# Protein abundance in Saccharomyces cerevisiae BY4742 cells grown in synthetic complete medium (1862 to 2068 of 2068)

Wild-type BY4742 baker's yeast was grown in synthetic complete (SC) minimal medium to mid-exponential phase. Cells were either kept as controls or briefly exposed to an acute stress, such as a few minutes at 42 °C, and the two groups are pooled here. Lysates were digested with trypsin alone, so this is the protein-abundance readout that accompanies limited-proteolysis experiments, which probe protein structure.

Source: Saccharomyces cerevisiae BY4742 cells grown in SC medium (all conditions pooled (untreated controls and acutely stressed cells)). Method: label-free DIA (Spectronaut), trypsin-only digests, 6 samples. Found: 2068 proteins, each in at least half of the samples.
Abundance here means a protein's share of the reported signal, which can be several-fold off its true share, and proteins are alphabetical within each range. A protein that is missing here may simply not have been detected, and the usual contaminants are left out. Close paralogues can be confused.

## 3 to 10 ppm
* BLM10 Proteasome activator BLM10
* BOI2 BEM1-interacting protein 2
* BUR6 Negative cofactor 2 complex subunit alpha
* CMK2 Calcium/calmodulin-dependent protein kinase II
* CYM1 Presequence protease, mitochondrial
* DID4 DOA4-independent degradation protein 4
* DNF1 Phospholipid-transporting ATPase DNF1
* DOS2 Protein DOS2
* ECM32 Putative ATP-dependent RNA helicase ECM32
* IMP2' Sugar utilization regulatory protein IMP2
* MGM1 Dynamin-like GTPase MGM1, mitochondrial
* MSN5 Protein MSN5
* POL12 DNA polymerase alpha subunit B
* RSM24 Small ribosomal subunit protein mS35
* SAN1 Protein SAN1
* SPT8 SAGA complex subunit SPT8
* SSM4 ERAD-associated E3 ubiquitin-protein ligase DOA10
* SSU72 RNA polymerase II subunit A C-terminal domain phosphatase SSU72
* SYO1 Synchronized import protein 1
* URB2 Nucleolar pre-ribosomal-associated protein 2
* UTP6 U3 small nucleolar RNA-associated protein 6
* YIL108W Putative zinc metalloproteinase YIL108W
* YLR287C Uncharacterized protein YLR287C
* YPL245W Uncharacterized protein YPL245W

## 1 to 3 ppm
* ADI1 Acireductone dioxygenase
* ADR1 Regulatory protein ADR1
* ALD2 Aldehyde dehydrogenase [NAD(P)+] 1
* ALG9 Alpha-1,2-mannosyltransferase ALG9
* APL3 AP-2 complex subunit alpha
* BET4 Geranylgeranyl transferase type-2 subunit alpha
* BPT1 Bile pigment transporter 1
* BUD14 Bud site selection protein 14
* BUD22 Bud site selection protein 22
* BUD32 EKC/KEOPS complex subunit BUD32
* BUG1 Binder of USO1 and GRH1 protein 1
* CAB3 Coenzyme A biosynthesis protein 3
* CBP4 Assembly factor CBP4
* CHS3 Chitin synthase 3
* CMK1 Calcium/calmodulin-dependent protein kinase I
* CNA1 Serine/threonine-protein phosphatase 2B catalytic subunit A1
* COX17 Cytochrome c oxidase copper chaperone
* CPT1 Cholinephosphotransferase 1
* CST26 2-acyl-1-lysophosphatidylinositol acyltransferase
* CTK3 CTD kinase subunit gamma
* DAP2 Dipeptidyl aminopeptidase B
* DOA1 Protein DOA1
* DRS2 Phospholipid-transporting ATPase DRS2
* DUS1 tRNA-dihydrouridine(16/17) synthase [NAD(P)(+)]
* ECM25 Protein ECM25
* ERG24 Delta(14)-sterol reductase ERG24
* ERP3 Protein ERP3
* FMP10 Uncharacterized mitochondrial membrane protein FMP10
* FOB1 DNA replication fork-blocking protein FOB1
* FSH2 Family of serine hydrolases 2
* GAD1 Glutamate decarboxylase
* GIN4 Serine/threonine-protein kinase GIN4
* GNT1 Glucose N-acetyltransferase 1
* GPA2 Guanine nucleotide-binding protein alpha-2 subunit
* HAP2 Transcriptional activator HAP2
* HDA3 HDA1 complex subunit 3
* HER1 HMG2-induced ER-remodeling protein 1
* HOS3 Histone deacetylase HOS3
* INO80 Chromatin-remodeling ATPase INO80
* IOC2 ISWI one complex protein 2
* ISC1 Inositol phosphosphingolipids phospholipase C
* IVY1 Protein IVY1
* IWR1 RNA polymerase II nuclear localization protein IWR1
* KCS1 Inositol hexakisphosphate kinase 1
* LOA1 Lysophosphatidic acid:oleoyl-CoA acyltransferase 1
* MCD4 GPI ethanolamine phosphate transferase 1
* MCM7 DNA replication licensing factor MCM7
* MCX1 ATP-dependent clpX-like chaperone, mitochondrial
* MDM35 Mitochondrial distribution and morphology protein 35
* MET12 Methylenetetrahydrofolate reductase 1
* MET5 Sulfite reductase [NADPH] subunit beta
* MFT1 THO complex subunit MFT1
* MGR1 Mitochondrial inner membrane i-AAA protease supercomplex subunit MGR1
* MLF3 Protein MLF3
* MPD1 Protein disulfide-isomerase MPD1
* MPP6 M-phase phosphoprotein 6 homolog
* MRP21 Small ribosomal subunit protein bS21m
* MRPL10 Large ribosomal subunit protein uL15m
* MRPL11 Large ribosomal subunit protein uL10m
* MRPL17 Large ribosomal subunit protein mL46
* MRPL8 Large ribosomal subunit protein bL17m
* MRPS35 Small ribosomal subunit protein mS45
* MSO1 Protein MSO1
* MVP1 Sorting nexin MVP1
* MYO4 Myosin-4
* NAF1 H/ACA ribonucleoprotein complex non-core subunit NAF1
* NAT2 Putative N-terminal acetyltransferase 2
* NBP35 Cytosolic Fe-S cluster assembly factor NBP35
* NHP10 Non-histone protein 10
* NMD2 Nonsense-mediated mRNA decay protein 2
* NMD5 Nonsense-mediated mRNA decay protein 5
* NOP19 Nucleolar protein 19
* NRP1 Putative RNA-binding protein involved in heterochromatin assembly
* NSG1 Protein NSG1
* NSG2 Protein NSG2
* NUP100 Nucleoporin NUP100/NSP100
* NUP120 Nucleoporin NUP120
* NUP82 Nucleoporin NUP82
* NUP84 Nucleoporin NUP84
* NUP85 Nucleoporin NUP85
* NUS1 Dehydrodolichyl diphosphate synthase complex subunit NUS1
* NUT1 Mediator of RNA polymerase II transcription subunit 5
* PAP2 Poly(A) RNA polymerase protein 2
* PBN1 Protein PBN1
* PCT1 Choline-phosphate cytidylyltransferase
* PDE2 3',5'-cyclic-nucleotide phosphodiesterase 2
* PDR17 Phosphatidylinositol transfer protein PDR17
* PEP5 E3 ubiquitin-protein ligase PEP5
* PGC1 Phosphatidylglycerol phospholipase C
* PHO85 Cyclin-dependent protein kinase PHO85
* PIK1 Phosphatidylinositol 4-kinase PIK1
* POL3 DNA polymerase delta catalytic subunit
* PRS2 Ribose-phosphate pyrophosphokinase 2
* PSY4 Serine/threonine-protein phosphatase 4 regulatory subunit 2
* QDR2 Quinidine resistance protein 2
* RCM1 25S rRNA (cytosine(2278)-C(5))-methyltransferase
* RDH54 DNA repair and recombination protein RDH54
* REX4 RNA exonuclease 4
* RFC5 Replication factor C subunit 5
* RGD2 Rho-GTPase-activating protein RGD2
* RIO1 Serine/threonine-protein kinase RIO1
* RKM4 Ribosomal lysine N-methyltransferase 4
* RRP36 rRNA biogenesis protein RRP36
* RRP45 Exosome complex component RRP45
* RSC3 Chromatin structure-remodeling complex protein RSC3
* RSC30 Chromatin structure-remodeling complex protein RSC30
* RSC58 Chromatin structure-remodeling complex protein RSC58
* RSM10 Small ribosomal subunit protein uS10m
* RSM23 Small ribosomal subunit protein mS29
* RSM7 Small ribosomal subunit protein uS7m
* RTT10 tRNA (34-2'-O)-methyltransferase regulator RTT10
* RTT103 Regulator of Ty1 transposition protein 103
* RTT106 Histone chaperone RTT106
* RXT2 Transcriptional regulatory protein RXT2
* SAP155 SIT4-associating protein SAP155
* SAP185 SIT4-associating protein SAP185
* SEC1 Protein transport protein SEC1
* SET2 Histone-lysine N-methyltransferase, H3 lysine-36 specific
* SLM4 Protein SLM4
* SMC3 Structural maintenance of chromosomes protein 3
* SMD1 Small nuclear ribonucleoprotein Sm D1
* SPB4 ATP-dependent rRNA helicase SPB4
* SPC1 Signal peptidase complex subunit 1
* SPE4 Spermine synthase SPE4
* SSQ1 Iron-sulfur cluster biogenesis chaperone, mitochondrial
* STE12 Protein STE12
* SYF2 Pre-mRNA-splicing factor SYF2
* TAE1 Alpha N-terminal protein methyltransferase 1
* TAF4 Transcription initiation factor TFIID subunit 4
* TAH18 NADPH-dependent diflavin oxidoreductase 1
* TBF1 Protein TBF1
* TDA10 Probable ATP-dependent kinase TDA10
* TFC7 Transcription factor tau 55 kDa subunit
* THO2 THO complex subunit 2
* TLG2 t-SNARE affecting a late Golgi compartment protein 2
* TRM11 tRNA (guanine(10)-N(2))-methyltransferase
* TSR2 Pre-rRNA-processing protein TSR2
* UBR1 E3 ubiquitin-protein ligase UBR1
* UTP30 Ribosome biogenesis protein UTP30
* UTR1 NAD(+) kinase
* VBA4 Vacuolar basic amino acid transporter 4
* VPS5 Vacuolar protein sorting-associated protein 5
* VPS75 Vacuolar protein sorting-associated protein 75
* YBR137W UPF0303 protein YBR137W
* YBR242W 5'-deoxynucleotidase YBR242W
* YDR115W Large ribosomal subunit protein bL34m
* YER034W Uncharacterized protein YER034W
* YGR111W Uncharacterized protein YGR111W
* YGR250C Uncharacterized RNA-binding protein YGR250C
* YLH47 LETM1 domain-containing protein YLH47, mitochondrial
* YLR419W Putative ATP-dependent RNA helicase YLR419W
* YMR209C Uncharacterized protein YMR209C
* YOR131C Uncharacterized hydrolase YOR131C
* YPI1 Type 1 phosphatases regulator YPI1
* YPR089W Dilute domain-containing protein YPR089W
* YPT32 GTP-binding protein YPT32/YPT11
* YSH1 Endoribonuclease YSH1
* YTA7 ATPase histone chaperone YTA7
* YVC1 Calcium channel YVC1

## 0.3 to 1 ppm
* BNI4 Protein BNI4
* COG6 Conserved oligomeric Golgi complex subunit 6
* DUG2 Probable di- and tripeptidase DUG2
* FMP48 Probable serine/threonine-protein kinase FMP48
* HAL5 Serine/threonine-protein kinase HAL5
* IRC21 Increased recombination centers protein 21
* LDB19 Protein LDB19
* LEA1 U2 small nuclear ribonucleoprotein A'
* LNP1 Endoplasmic reticulum junction formation protein lunapark
* LST8 Target of rapamycin complex subunit LST8
* PDR12 ATP-dependent permease PDR12
* PKC1 Protein kinase C-like 1
* RTT107 Regulator of Ty1 transposition protein 107
* SKT5 Chitin synthase regulator SKT5
* SMB1 Small nuclear ribonucleoprotein-associated protein B
* SUC2 Invertase 2
* TAP42 Type 2A phosphatase-associated protein 42
* TRM2 tRNA (uracil(54)-C(5))-methyltransferase
* UNG1 Uracil-DNA glycosylase
* VID22 Vacuolar import and degradation protein 22
* VMS1 tRNA endonuclease VMS1
* YCH1 CDC25-like phosphatase YCH1
* YOR111W dTTP/UTP pyrophosphatase

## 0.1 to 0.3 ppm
* PAN2 PAN2-PAN3 deadenylation complex catalytic subunit PAN2